LDBPK_353150 (ATP-dependent RNA helicase eIF4A), Leishmania donovani

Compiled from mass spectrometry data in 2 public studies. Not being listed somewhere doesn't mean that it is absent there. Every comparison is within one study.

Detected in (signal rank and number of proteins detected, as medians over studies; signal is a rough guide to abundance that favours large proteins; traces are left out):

- cultured cells | no. 91 of 5800 (2 studies, 49 to 130)
- axenic amastigotes | no. 200 of 2500 (1 study)

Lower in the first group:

- Leishmania donovani spermidine synthase deletion (del-spdsyn) promastigotes | 48 h spermidine starvation vs spermidine-supplemented 0 h | 1.4× (n=3)